Rattus norvegicus Ifi47 – Interferon gamma inducible protein 47

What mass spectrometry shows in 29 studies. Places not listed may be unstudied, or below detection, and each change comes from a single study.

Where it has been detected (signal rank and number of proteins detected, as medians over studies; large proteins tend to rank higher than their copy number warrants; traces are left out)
* NR8383 cells; rank 1300 of 6000 (1 study)
* INS-1E cells; rank 1500 of 6300 (2 studies, 650 to 2400)
* lung; rank 1800 of 7600 (2 studies, 1700 to 1800)
* neurointermediate lobe of pituitary; rank 2000 of 7400 (2 studies, 1700 to 2200)
* thymus; rank 1500 of 3800 (1 study)
* liver; rank 1500 of 3500 (6 studies, 670 to 2300)
* heart left ventricle; rank 1800 of 3300 (1 study)
* INS-1 cells; rank 2300 of 5000 (1 study)
* left ventricle; rank 2400 of 5400 (1 study)
* glomerulus; rank 2600 of 6200 (1 study)
* heart; rank 2400 of 4600 (5 studies, 1300 to 2800)
* skeletal muscle; rank 2200 of 3400 (1 study)
* kidney; rank 3200 of 7300 (3 studies, 2300 to 3400)
* right ventricle; rank 2700 of 5300 (1 study)
* left atrium; rank 2900 of 5600 (1 study)
* cardiomyocytes; rank 2800 of 5500 (1 study)
* right atrium; rank 3100 of 5700 (1 study)
* kidney tubules; rank 3700 of 5900 (1 study)

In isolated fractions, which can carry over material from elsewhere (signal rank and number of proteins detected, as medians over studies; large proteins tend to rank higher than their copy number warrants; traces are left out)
* INS-1E cells, cytoplasm; rank 1200 of 6800 (1 study)

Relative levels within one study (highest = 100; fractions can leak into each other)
* lung 100, skeletal muscle 58, kidney 39, testis 21
* tumor cell spheroids 100, microvascular fragment spheroids 90, angiotumoroids 18
* fractions of INS-1E cells: cytoplasm 100, whole 38, nucleus 5, membranes 3

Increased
* NHE6 knockout vs wild type [hippocampus of young (1.5-month-old) male rats]: 1.5× (n=7)
* 24 h after oleic acid vs before treatment [lung tissue of rats]: 1.8× (n=3)
* Tbx18 transduction vs GFP transduction [neonatal rat ventricular myocytes in culture]: 2.9× (n=5)

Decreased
* angiotumoroid (tumor cells plus microvascular fragments) vs tumor cell spheroid [angiotumoroids of primary rat breast tumor cells co-cultured with adipose-derived microvascular fragments in low-attachment culture vs spheroids of primary rat breast tumor cells grown in low-attachment culture]: 5.6× (n=4)
* angiotumoroid (tumor cells plus microvascular fragments) vs microvascular fragment spheroid [angiotumoroids of primary rat breast tumor cells co-cultured with adipose-derived microvascular fragments in low-attachment culture vs spheroids of rat adipose-derived microvascular fragments grown in low-attachment culture]: 4.5× (n=4)
* bile acid diet (1% w/w, 10 days) vs control diet [colonic epithelial cells isolated from male Wistar Munich rats]: 1.4× (n=5)
* NHE6 knockout vs wild type [hippocampus of 8.5-month-old male rats]: 1.3× (n=7)

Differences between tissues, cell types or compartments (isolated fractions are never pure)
* defect callus with scaffold vs contralateral bone, diabetic rats, 21 days [femoral bone tissue of rats]: 1.6× lower (n=4)
* cytoplasm vs total lysate [Rattus norvegicus INS-1E cells]: 2.1× higher (n=3)
* membrane fraction vs total lysate [Rattus norvegicus INS-1E cells]: 18× lower (n=3)
* nucleus vs total lysate [Rattus norvegicus INS-1E cells]: 8.7× lower (n=3)
* tubules vs glomeruli, after ex vivo perifusion [Rattus norvegicus]: 2.8× lower (n=3)
* lung vs kidney [Rattus norvegicus]: 2.4× higher (n=4)